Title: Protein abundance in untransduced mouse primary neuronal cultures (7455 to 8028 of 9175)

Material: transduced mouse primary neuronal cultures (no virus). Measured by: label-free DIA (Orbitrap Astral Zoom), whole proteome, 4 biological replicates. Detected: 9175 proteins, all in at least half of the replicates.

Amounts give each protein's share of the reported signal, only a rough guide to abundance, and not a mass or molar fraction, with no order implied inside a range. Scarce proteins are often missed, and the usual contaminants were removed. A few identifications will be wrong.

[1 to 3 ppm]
gene,protein
Aasdh,Beta-alanine-activating enzyme
Abcc5,ATP-binding cassette sub-family C member 5
Actr6,Actin-related protein 6
Adamtsl1,ADAMTS-like protein 1
Adcy6,Adenylate cyclase type 6
Adgra1,Adhesion G protein-coupled receptor A1
Adra1a,Alpha-1A adrenergic receptor
Ahnak,
Ajap1,Adherens junction-associated protein 1
Akirin2,Akirin-2
Alg14,UDP-N-acetylglucosamine transferase subunit ALG14
Amotl2,Angiomotin-like protein 2
Anapc10,Anaphase-promoting complex subunit 10
Ankrd12,
Ankzf1,tRNA endonuclease ANKZF1
Ap5m1,AP-5 complex subunit mu-1
Aplf,Aprataxin and PNK-like factor
Arf1,ADP-ribosylation factor 1
Arl2bp,ADP-ribosylation factor-like protein 2-binding protein
Armc5,Armadillo repeat-containing protein 5
Arrdc1,Arrestin domain-containing protein 1
Asb3,Ankyrin repeat and SOCS box protein 3
B3galt2,"Beta-1,3-galactosyltransferase 2"
B4galt6,"Beta-1,4-galactosyltransferase 6"
Bap1,Ubiquitin carboxyl-terminal hydrolase BAP1
Bbs1,BBSome complex member BBS1
Bet1,BET1 homolog
Bloc1s6,Biogenesis of lysosome-related organelles complex 1 subunit 6
Blzf1,Golgin-45
Bmal1,Basic helix-loop-helix ARNT-like protein 1
Bmi1,Polycomb complex protein BMI-1
Bnip2,BCL2/adenovirus E1B 19 kDa protein-interacting protein 2
Bri3,Membrane protein BRI3
Btd,Biotinidase
Cables2,CDK5 and ABL1 enzyme substrate 2
Cacnb2,Voltage-dependent L-type calcium channel subunit beta-2
Camta1,Calmodulin-binding transcription activator 1
Cbln2,Cerebellin-2
Ccdc59,Thyroid transcription factor 1-associated protein 26
Ccdc71,Coiled-coil domain-containing protein 71
Ccdc71l,
Ccdc80,Coiled-coil domain-containing protein 80
Ccdc97,Coiled-coil domain-containing protein 97
Cd99l2,CD99 antigen-like protein 2
Cdk10,Cyclin-dependent kinase 10
Cdkal1,Threonylcarbamoyladenosine tRNA methylthiotransferase
Cdyl2,Chromodomain Y-like protein 2
Cebpzos,Protein CEBPZOS
Cep85,Centrosomal protein of 85 kDa
Chac2,Putative glutathione-specific gamma-glutamylcyclotransferase 2
Chfr,E3 ubiquitin-protein ligase CHFR
Chrm4,Muscarinic acetylcholine receptor M4
Chsy3,Chondroitin sulfate synthase 3
Cibar1,CBY1-interacting BAR domain-containing protein 1
Cldn12,Claudin-12
Clk1,Dual specificity protein kinase CLK1
Cnot8,CCR4-NOT transcription complex subunit 8
Cnpy3,Protein canopy homolog 3
Col18a1,Collagen alpha-1(XVIII) chain
Col19a1,Collagen alpha-1(XIX) chain
Crim1,Cysteine-rich motor neuron 1 protein
Cyp20a1,Cytochrome P450 20A1
Ddx28,Probable ATP-dependent RNA helicase DDX28
Ddx59,Probable ATP-dependent RNA helicase DDX59
Dgcr8,Microprocessor complex subunit DGCR8
Dnph1,5-hydroxymethyl-dUMP N-hydrolase
Dock1,Dedicator of cytokinesis protein 1
Dscam,Cell adhesion molecule DSCAM
Dtd2,D-aminoacyl-tRNA deacylase 2
Dusp19,Dual specificity protein phosphatase 19
Dusp26,Dual specificity protein phosphatase 26
Dusp7,Dual specificity protein phosphatase 7
Dyrk1b,Dual specificity tyrosine-phosphorylation-regulated kinase 1B
E2f4,Transcription factor E2F4
Enkd1,Enkurin domain-containing protein 1
Enox1,Ecto-NOX disulfide-thiol exchanger 1
Epb41l5,Band 4.1-like protein 5
Epc2,Enhancer of polycomb homolog 2
Erap1,Endoplasmic reticulum aminopeptidase 1
Fam20c,Extracellular serine/threonine protein kinase FAM20C
Fam221a,Protein FAM221A
Fam78b,Protein FAM78B
Fam81a,Protein FAM81A
Fastkd1,"FAST kinase domain-containing protein 1, mitochondrial"
Fblim1,Filamin-binding LIM protein 1
Fkbp9,Peptidyl-prolyl cis-trans isomerase FKBP9
Fkrp,Ribitol 5-phosphate transferase FKRP
Flvcr1,Choline/ethanolamine transporter FLVCR1
Flywch1,FLYWCH-type zinc finger-containing protein 1
Fmo1,Flavin-containing monooxygenase 1
Frmpd3,
Frs2,Fibroblast growth factor receptor substrate 2
Frzb,Secreted frizzled-related protein 3
Ftsj3,pre-rRNA 2'-O-ribose RNA methyltransferase FTSJ3
Gabpb1,GA-binding protein subunit beta-1
Galnt13,Polypeptide N-acetylgalactosaminyltransferase 13
Galnt7,N-acetylgalactosaminyltransferase 7
Gca,Grancalcin
Gfpt2,Glutamine--fructose-6-phosphate aminotransferase [isomerizing] 2
Ggact,Gamma-glutamylaminecyclotransferase
Gja1,Gap junction alpha-1 protein
Gjc1,Gap junction gamma-1 protein
Gm56451,"Predicted gene, 56451"
Gpatch1,G patch domain-containing protein 1
Gpr26,G-protein coupled receptor 26
Grik5,"Glutamate receptor ionotropic, kainate 5"
Grk5,G protein-coupled receptor kinase 5
Gtpbp2,GTP-binding protein 2
Haus1,HAUS augmin-like complex subunit 1
Haus8,HAUS augmin-like complex subunit 8
Hhip,Hedgehog-interacting protein
Higd2a,HIG1 domain family member 2A
Hs6st2,Heparan-sulfate 6-O-sulfotransferase 2
Htatip2,Protein HTATIP2
Icmt,Protein-S-isoprenylcysteine O-methyltransferase
Ift172,Intraflagellar transport protein 172 homolog
Impa2,Inositol monophosphatase 2
Ing3,Inhibitor of growth protein 3
Ing4,Inhibitor of growth protein 4
Inpp4b,"Type II inositol 3,4-bisphosphate 4-phosphatase"
Jade3,Protein Jade-3
Jund,Transcription factor JunD
Kansl2,KAT8 regulatory NSL complex subunit 2
Katnip,Katanin-interacting protein
Kcnd1,A-type voltage-gated potassium channel KCND1
Kcnip1,A-type potassium channel modulatory protein KCNIP1
Kctd15,BTB/POZ domain-containing protein KCTD15
Kctd7,BTB/POZ domain-containing protein KCTD7
Kiaa0319,Dyslexia-associated protein KIAA0319 homolog
Kif15,Kinesin-like protein KIF15
Kif2c,Kinesin-like protein KIF2C
Klf16,Krueppel-like factor 16
Klhl25,Kelch-like protein 25
L3mbtl3,Lethal(3)malignant brain tumor-like protein 3
Lamtor5,Ragulator complex protein LAMTOR5
Lgals3,Galectin-3
Lgr4,Leucine-rich repeat-containing G-protein coupled receptor 4
Lhfpl3,LHFPL tetraspan subfamily member 3 protein
Lin9,Protein lin-9 homolog
Lyrm2,LYR motif-containing protein 2
Lzts2,Leucine zipper putative tumor suppressor 2
Maf1,Repressor of RNA polymerase III transcription MAF1 homolog
Mageh1,Melanoma-associated antigen H1
Map2k3,Dual specificity mitogen-activated protein kinase kinase 3
Map6d1,MAP6 domain-containing protein 1
Marf1,Meiosis regulator and mRNA stability factor 1
Matn2,Matrilin-2
Mbtd1,MBT domain-containing protein 1
Meaf6,Chromatin modification-related protein MEAF6
Med11,Mediator of RNA polymerase II transcription subunit 11
Mettl14,N(6)-adenosine-methyltransferase non-catalytic subunit METTL14
Mettl2,tRNA N(3)-cytidine methyltransferase METTL2
Mettl5,rRNA N(6)-adenosine-methyltransferase METTL5
Mfap2,Microfibrillar-associated protein 2
Micall2,MICAL-like protein 2
Mief2,Mitochondrial dynamics protein MID49
Mkrn1,E3 ubiquitin-protein ligase makorin-1
Mmp15,Matrix metalloproteinase-15
Mpnd,MPN domain-containing protein
Msh3,DNA mismatch repair protein Msh3
Mthfr,Methylenetetrahydrofolate reductase (NADPH)
Mvb12a,Multivesicular body subunit 12A
Myrip,Rab effector MyRIP
N4bp2,
Naa40,N-alpha-acetyltransferase 40
Nab1,NGFI-A-binding protein 1
Nbr1,Next to BRCA1 gene 1 protein
Ncapd3,Condensin-2 complex subunit D3
Nek6,Serine/threonine-protein kinase Nek6
Nfat5,Nuclear factor of activated T-cells 5
Nfkbib,NF-kappa-B inhibitor beta
Nfrkb,Nuclear factor related to kappa-B-binding protein
Nid2,Nidogen-2
Nlk,Serine/threonine-protein kinase NLK
Nmbr,Neuromedin-B receptor
Nnat,Neuronatin
Nol8,Nucleolar protein 8
Nphp1,Nephrocystin-1
Nphp4,Nephrocystin-4
Nr3c1,Glucocorticoid receptor
Nrde2,Nuclear exosome regulator NRDE2
Nsmce2,E3 SUMO-protein ligase NSE2
Nsun6,tRNA (cytosine(72)-C(5))-methyltransferase NSUN6
Ntn4,Netrin-4
Ntpcr,Cancer-related nucleoside-triphosphatase homolog
Ogfod3,2-oxoglutarate and iron-dependent oxygenase domain-containing protein 3
Ormdl1,ORM1-like protein 1
Ormdl2,ORM1-like protein 2
Ostf1,Osteoclast-stimulating factor 1
Otub2,Ubiquitin thioesterase OTUB2
Otulinl,Inactive ubiquitin thioesterase OTULINL
Ovca2,Esterase OVCA2
P2rx7,P2X purinoceptor 7
P4htm,Transmembrane prolyl 4-hydroxylase
Pabpc5,
Palld,Palladin
Palmd,Palmdelphin
Pals1,Protein PALS1
Patz1,POZ (BTB) and AT hook-containing zinc finger 1
Pcbd2,Pterin-4-alpha-carbinolamine dehydratase 2
Pcdh20,Protocadherin-20
Pcdha1,
Pcdha11,
Pcdha4,Protocadherin alpha-4
Pcdhb16,
Pcdhb9,
Pcdhga9,
Pcdhgc5,
PcgF3,Polycomb group RING finger protein 3
Pcnx1,Pecanex-like protein 1
Pcolce,Procollagen C-endopeptidase enhancer 1
PEDS1,
Pex19,Peroxisomal biogenesis factor 19
Phlpp1,PH domain leucine-rich repeat-containing protein phosphatase 1
Pias4,E3 SUMO-protein ligase PIAS4
Pibf1,
Pigp,Phosphatidylinositol N-acetylglucosaminyltransferase subunit P
Pik3c2a,Phosphatidylinositol 4-phosphate 3-kinase C2 domain-containing subunit alpha
Pik3c2b,
Pla2g4e,Cytosolic phospholipase A2 epsilon
Plekha3,Pleckstrin homology domain-containing family A member 3
Plekhg1,
Plekhg5,Pleckstrin homology domain-containing family G member 5
Pomgnt1,"Protein O-linked-mannose beta-1,2-N-acetylglucosaminyltransferase 1"
Ppm1d,Protein phosphatase 1D
Ppp1r14b,Protein phosphatase 1 regulatory subunit 14B
Prdm2,
Prrt4,Proline-rich transmembrane protein 4
Pstpip2,Proline-serine-threonine phosphatase-interacting protein 2
Ptprr,Receptor-type tyrosine-protein phosphatase R
Pusl1,tRNA pseudouridine synthase-like 1
Pygo2,
Rab5if,GEL complex subunit OPTI
Rad54l2,Helicase ARIP4
Rassf5,Ras association domain-containing protein 5
Rfesd,Rieske domain-containing protein
Rgl2,Ral guanine nucleotide dissociation stimulator-like 2
Rgp1,RAB6A-GEF complex partner protein 2
Riok2,Serine/threonine-protein kinase RIO2
Rmdn2,Regulator of microtubule dynamics protein 2
Rnf150,RING finger protein 150
Rnf167,E3 ubiquitin-protein ligase RNF167
Rnf213,E3 ubiquitin-protein ligase RNF213
Rnf5,E3 ubiquitin-protein ligase RNF5
Rorb,Nuclear receptor ROR-beta
rp9,Retinitis pigmentosa 9 protein homolog
Rpp14,Ribonuclease P protein subunit p14
Rps6ka4,Ribosomal protein S6 kinase alpha-4
Rrn3,RNA polymerase I-specific transcription initiation factor RRN3
Rybp,RING1 and YY1-binding protein
Samd12,Sterile alpha motif domain-containing protein 12
Sat2,Thialysine N-epsilon-acetyltransferase
Sbk1,Serine/threonine-protein kinase SBK1
Scarb1,Scavenger receptor class B member 1
Scg3,Secretogranin-3
Scn8a,Sodium channel protein type 8 subunit alpha
Sec14l2,SEC14-like protein 2
Sema5a,Semaphorin-5A
Senp2,Sentrin-specific protease 2
Sfn,14-3-3 protein sigma
Shc2,SHC-transforming protein 2
Shd,SH2 domain-containing adapter protein D
Sirt1,NAD-dependent protein deacetylase sirtuin-1
Sirt4,"NAD-dependent protein lipoamidase sirtuin-4, mitochondrial"
Slc25a30,Kidney mitochondrial carrier protein 1
Slc35c1,GDP-fucose transporter 1
Slc38a9,Neutral amino acid transporter 9
Slc41a3,Solute carrier family 41 member 3
Slc6a8,Sodium- and chloride-dependent creatine transporter 1
Smad5,Mothers against decapentaplegic homolog 5
Smim12,Small integral membrane protein 12
Smurf2,E3 ubiquitin-protein ligase SMURF2
Snrnp48,U11/U12 small nuclear ribonucleoprotein 48 kDa protein
Snx11,Sorting nexin-11
Sp4,Transcription factor Sp4
Spata2l,Spermatogenesis-associated protein 2-like protein
Sra1,Steroid receptor RNA activator 1
Srrm4,Serine/arginine repetitive matrix protein 4
Ssh1,Protein phosphatase Slingshot homolog 1
St8sia5,"Alpha-2,8-sialyltransferase 8E"
Stat5b,Signal transducer and activator of transcription 5B
Stc2,Stanniocalcin-2
Stk32b,Serine/threonine-protein kinase 32B
Stxbp2,Syntaxin-binding protein 2
Supt20h,Transcription factor SPT20 homolog
Syt16,Synaptotagmin-16
Taf1,Transcription initiation factor TFIID subunit 1
Taf4,
Tagln2,Transgelin-2
Tbc1d12,TBC1 domain family member 12
Tbc1d20,TBC1 domain family member 20
Tbc1d32,Protein broad-minded
Tceanc2,Transcription elongation factor A N-terminal and central domain-containing protein 2
Tepsin,AP-4 complex accessory subunit Tepsin
Tfap2d,Transcription factor AP-2-delta
Thumpd2,U6 snRNA (guanine-N(2))-methyltransferase THUMPD2
Timp3,Metalloproteinase inhibitor 3
Tle4,Transducin-like enhancer protein 4
Tmem179,Transmembrane protein 179
Tmem184b,Transmembrane protein 184B
Tmem185a,Transmembrane protein 185A
Tmem39b,Transmembrane protein 39B
Tmem74,Transmembrane protein 74
Tp53inp2,Tumor protein p53-inducible nuclear protein 2
Tpk1,Thiamine pyrophosphokinase 1
Trak1,Trafficking kinesin-binding protein 1
Trip13,Pachytene checkpoint protein 2 homolog
Tti2,TELO2-interacting protein 2
Tubb1,Tubulin beta-1 chain
Txndc15,Thioredoxin domain-containing protein 15
Tyw3,tRNA wybutosine-synthesizing protein 3 homolog
Tyw5,tRNA wybutosine-synthesizing protein 5
Ube2a,Ubiquitin-conjugating enzyme E2 A
Ube2b,Ubiquitin-conjugating enzyme E2 B
Ubl3,Ubiquitin-like protein 3
Ubr7,Putative E3 ubiquitin-protein ligase UBR7
Uhmk1,Serine/threonine-protein kinase Kist
Uri1,Unconventional prefoldin RPB5 interactor
Usp16,Ubiquitin carboxyl-terminal hydrolase 16
Usp28,Ubiquitin carboxyl-terminal hydrolase 28
Usp38,Ubiquitin carboxyl-terminal hydrolase 38
Utp23,rRNA-processing protein UTP23 homolog
Uvssa,UV-stimulated scaffold protein A
Vrk3,Serine/threonine-protein kinase VRK3
Vstm2a,V-set and transmembrane domain-containing protein 2A
Wdr17,
Zbtb37,
Zbtb38,
Zdhhc18,Palmitoyltransferase ZDHHC18
Zfand2b,AN1-type zinc finger protein 2B
Zfp2,Zinc finger protein ZFP2
Zfp362,
Zfp788,
Zhx1,Zinc fingers and homeoboxes protein 1
Znf131,Zinc finger protein 131
Znf830,Zinc finger protein 830
Znrd2,Protein ZNRD2
Zswim1,Zinc finger SWIM domain-containing protein 1

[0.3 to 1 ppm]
gene name,description
Acd,Adrenocortical dysplasia protein
Actmap,Actin maturation protease
Adarb2,Double-stranded RNA-specific editase B2
Adss1,Adenylosuccinate synthetase isozyme 1
Ahnak2,
Aldob,Fructose-bisphosphate aldolase B
Alg6,"Dolichyl pyrophosphate Man9GlcNAc2 alpha-1,3-glucosyltransferase"
Ampd3,AMP deaminase 3
Ankrd40,Ankyrin repeat domain-containing protein 40
Aox2,Aldehyde oxidase 2
Aqp4,Aquaporin-4
Ash1l,Histone-lysine N-methyltransferase ASH1L
Asnsd1,Asparagine synthetase domain-containing protein 1
Atf2,Cyclic AMP-dependent transcription factor ATF-2
Atg4c,Cysteine protease ATG4C
Atp7a,Copper-transporting ATPase 1
Bend4,BEN domain-containing protein 4
Brwd1,Bromodomain and WD repeat-containing protein 1
Btrc,F-box/WD repeat-containing protein 1A
C1galt1c1,C1GALT1-specific chaperone 1
Cacna1h,Voltage-dependent T-type calcium channel subunit alpha-1H
Casp2,Caspase-2
Casp6,Caspase-6
Ccne1,G1/S-specific cyclin-E1
Cdk12,Cyclin-dependent kinase 12
Cetn2,Centrin-2
Cgn,Cingulin
Chaf1b,Chromatin assembly factor 1 subunit B
Chchd1,Small ribosomal subunit protein mS37
Chsy1,Chondroitin sulfate synthase 1
Churc1,Protein Churchill
Cip2a,Protein CIP2A
Cnpy4,Protein canopy homolog 4
Cntnap5a,Contactin-associated protein like 5-1
Csad,Cysteine sulfinic acid decarboxylase
Csgalnact1,Chondroitin sulfate N-acetylgalactosaminyltransferase 1
Csrnp3,Cysteine/serine-rich nuclear protein 3
Cuta,Protein CutA
Cyp2u1,Cytochrome P450 2U1
Ddrgk1,DDRGK domain-containing protein 1
Ddx55,ATP-dependent RNA helicase DDX55
Dhrsx,Polyprenol dehydrogenase
Dhx34,Probable ATP-dependent RNA helicase DHX34
Dnajc25,DnaJ homolog subfamily C member 25
Dnttip1,Deoxynucleotidyltransferase terminal-interacting protein 1
Drp2,Dystrophin-related protein 2
Dscaml1,Cell adhesion molecule DSCAML1
Dusp28,Dual specificity phosphatase 28
Ehbp1l1,EH domain-binding protein 1-like protein 1
Ephx2,Bifunctional epoxide hydrolase 2
Esf1,ESF1 homolog
Esrra,Steroid hormone receptor ERR1
F3,Tissue factor
Fbxl7,F-box/LRR-repeat protein 7
Fbxw2,F-box/WD repeat-containing protein 2
Fem1c,Protein fem-1 homolog C
Fkbp11,Peptidyl-prolyl cis-trans isomerase FKBP11
Fnbp4,Formin-binding protein 4
Fndc1,
Fnip2,Folliculin-interacting protein 2
Gfra1,GDNF family receptor alpha-1
Gid4,Glucose-induced degradation protein 4 homolog
Gk5,Glycerol kinase 5
Glrb,Glycine receptor subunit beta
Gnptab,N-acetylglucosamine-1-phosphotransferase subunits alpha/beta
Gpnmb,Transmembrane glycoprotein NMB
Gprin2,
Grn,Progranulin
Gstm4,Glutathione S-transferase Mu 4
Gxylt1,Glucoside xylosyltransferase 1
Gzf1,GDNF-inducible zinc finger protein 1
Haus2,HAUS augmin-like complex subunit 2
Haus4,HAUS augmin-like complex subunit 4
Helb,DNA helicase B
Herpud2,Homocysteine-responsive endoplasmic reticulum-resident ubiquitin-like domain member 2 protein
Hmga2,High mobility group protein HMGI-C
Homer3,Homer protein homolog 3
Ift57,Intraflagellar transport protein 57 homolog
Ino80,Chromatin-remodeling ATPase INO80
Ino80d,INO80 complex subunit D
Insig1,Insulin-induced gene 1 protein
Ints12,Integrator complex subunit 12
Itm2a,Integral membrane protein 2A
Jarid2,Protein Jumonji
Jkamp,JNK1/MAPK8-associated membrane protein
Kat14,Cysteine-rich protein 2-binding protein
Kat6a,Histone acetyltransferase KAT6A
Kat6b,Histone acetyltransferase KAT6B
Kcnc2,Voltage-gated potassium channel KCNC2
Kcnip2,A-type potassium channel modulatory protein KCNIP2
Kctd21,BTB/POZ domain-containing protein KCTD21
Kdm2a,Lysine-specific demethylase 2A
Kif26b,Kinesin-like protein KIF26B
Kifc5b,
Klf12,Krueppel-like factor 12
Krt90,
Kyat3,Kynurenine--oxoglutarate transaminase 3
L3mbtl2,Lethal(3)malignant brain tumor-like protein 2
Larp1b,
Lcp1,Plastin-2
Lifr,Leukemia inhibitory factor receptor
Lipg,Endothelial lipase
Lrp12,Low-density lipoprotein receptor-related protein 12
Lrrc28,Leucine-rich repeat-containing protein 28
Lrrc55,Leucine-rich repeat-containing protein 55
Lyrm7,Complex III assembly factor LYRM7
Mad2l2,Mitotic spindle assembly checkpoint protein MAD2B
Magel2,MAGE-like protein 2
Map3k9,Mitogen-activated protein kinase kinase kinase 9
Mast4,Microtubule-associated serine/threonine-protein kinase 4
Mbd1,Methyl-CpG-binding domain protein 1
Mcrip1,Mapk-regulated corepressor-interacting protein 1
Med12l,Mediator of RNA polymerase II transcription subunit 12-like protein
Med13l,Mediator of RNA polymerase II transcription subunit 13-like
Med8,Mediator of RNA polymerase II transcription subunit 8
Melk,Maternal embryonic leucine zipper kinase
Mfap3,Microfibril-associated glycoprotein 3
Mllt1,
Mrs2,"Magnesium transporter MRS2 homolog, mitochondrial"
Msantd3,Myb/SANT-like DNA-binding domain-containing protein 3
Msl3,MSL complex subunit 3
Mttp,Microsomal triglyceride transfer protein large subunit
Mycl,Protein L-Myc
Nacc2,Nucleus accumbens-associated protein 2
Nap1l3,Nucleosome assembly protein 1-like 3
Narf,Nuclear prelamin A recognition factor
Nat9,Alpha/beta-tubulin-N-acetyltransferase 9
Ndp,Norrin
Ndufab1,"Acyl carrier protein, mitochondrial"
Ngrn,Neugrin
Nhlrc3,NHL repeat-containing protein 3
Nmnat3,Nicotinamide/nicotinic acid mononucleotide adenylyltransferase 3
Nom1,Nucleolar MIF4G domain-containing protein 1
Npr3,Atrial natriuretic peptide receptor 3
Nsrp1,Nuclear speckle splicing regulatory protein 1
Nubp1,Cytosolic Fe-S cluster assembly factor NUBP1
Orc4,Origin recognition complex subunit 4
Pacrgl,PACRG-like protein
Pard6b,Partitioning defective 6 homolog beta
Paxip1,PAX-interacting protein 1
Pdcd5,Programmed cell death protein 5
Pde5a,"cGMP-specific 3',5'-cyclic phosphodiesterase"
Pdlim3,PDZ and LIM domain protein 3
Pdzd11,PDZ domain-containing protein 11
Pdzd2,
Pknox2,Homeobox protein PKNOX2
Plekha8,Pleckstrin homology domain-containing family A member 8
Plekhm1,Pleckstrin homology domain-containing family M member 1
Plod1,"Procollagen-lysine,2-oxoglutarate 5-dioxygenase 1"
Polr1a,DNA-directed RNA polymerase I subunit RPA1
Polr2l,"DNA-directed RNA polymerases I, II, and III subunit RPABC5"
Polr2m,DNA-directed RNA polymerase II subunit GRINL1A
Prim2,DNA primase large subunit
Prokr2,Prokineticin receptor 2
Prox1,Prospero homeobox protein 1
Psen1,Presenilin-1
Psen2,Presenilin-2
Pvr,
Pyroxd1,Pyridine nucleotide-disulfide oxidoreductase domain-containing protein 1
R3hdm4,R3H domain-containing protein 4
Rab13,Ras-related protein Rab-13
Rab39a,Ras-related protein Rab-39A
Rasgef1c,Ras-GEF domain-containing family member 1C
Rasgrp1,RAS guanyl-releasing protein 1
Rbm12b1,RNA-binding protein 12B-A
Rbm41,RNA-binding protein 41
Retsat,"All-trans-retinol 13,14-reductase"
Rfx7,DNA-binding protein RFX7
Rgs2,Regulator of G-protein signaling 2
Rhbdd3,Rhomboid domain-containing protein 3
Rhoc,Rho-related GTP-binding protein RhoC
Rilpl2,RILP-like protein 2
Rit1,GTP-binding protein Rit1
Rlf,
Rpa3,Replication protein A 14 kDa subunit
Rwdd2b,RWD domain-containing protein 2B
Sall2,Sal-like protein 2
Samd14,Sterile alpha motif domain-containing protein 14
Scmh1,Polycomb protein SCMH1
Sfxn2,Sideroflexin-2
Sgce,Epsilon-sarcoglycan
Sh3bp2,SH3 domain-binding protein 2
Sh3bp5,SH3 domain-binding protein 5
Sharpin,Sharpin
Slc25a33,Solute carrier family 25 member 33
Slc30a4,Probable proton-coupled zinc antiporter SLC30A4
Slc39a14,Metal cation symporter ZIP14
Slc7a6os,Probable RNA polymerase II nuclear localization protein SLC7A6OS
Sp9,Transcription factor Sp9
Spire2,Protein spire homolog 2
Sppl3,Signal peptide peptidase-like 3
St3gal4,"CMP-N-acetylneuraminate-beta-galactosamide-alpha-2,3-sialyltransferase 4"
St7l,Suppressor of tumorigenicity 7 protein-like
Stbd1,Starch-binding domain-containing protein 1
Swi5,DNA repair protein SWI5 homolog
Syndig1,Synapse differentiation-inducing gene protein 1
Syt10,Synaptotagmin-10
Tanc1,Protein TANC1
Tbc1d2b,TBC1 domain family member 2B
Tbc1d8b,TBC1 domain family member 8B
Tbrg1,Transforming growth factor beta regulator 1
Tdp2,Tyrosyl-DNA phosphodiesterase 2
Tent2,Poly(A) RNA polymerase GLD2
Thap12,52 kDa repressor of the inhibitor of the protein kinase
Tmem176b,Transmembrane protein 176B
Tmem185b,Transmembrane protein 185B
Tpcn1,Two pore calcium channel protein 1
Trerf1,Transcriptional-regulating factor 1
Trim26,Tripartite motif-containing protein 26
Trmt44,Probable tRNA (uracil-O(2)-)-methyltransferase
Trpc1,Short transient receptor potential channel 1
Trub2,"Pseudouridylate synthase TRUB2, mitochondrial"
Ubap1,Ubiquitin-associated protein 1
Ube2g2,Ubiquitin-conjugating enzyme E2 G2
Ube2q2,Ubiquitin-conjugating enzyme E2 Q2
Ufsp1,Ufm1-specific protease 1
Unc80,Protein unc-80 homolog
Usp42,Ubiquitin carboxyl-terminal hydrolase 42
Ust,Uronyl 2-sulfotransferase
Vamp3,Vesicle-associated membrane protein 3
Vav3,Guanine nucleotide exchange factor VAV3
Vstm2b,V-set and transmembrane domain-containing protein 2B
Wdsub1,"WD repeat, SAM and U-box domain-containing protein 1"
Xk,Endoplasmic reticulum membrane adapter protein XK
Ybx2,Y-box-binding protein 2
Yju2,Splicing factor YJU2
Zbtb2,
Zc3hav1l,Zinc finger CCCH-type antiviral protein 1-like
Zc4h2,Zinc finger C4H2 domain-containing protein
Zdhhc8,Palmitoyltransferase ZDHHC8
Zfand5,AN1-type zinc finger protein 5
Zfp933,
Znf12,Zinc finger protein 12
Znf513,Zinc finger protein 513
Znf703,Zinc finger protein 703
Znf800,Zinc finger protein 800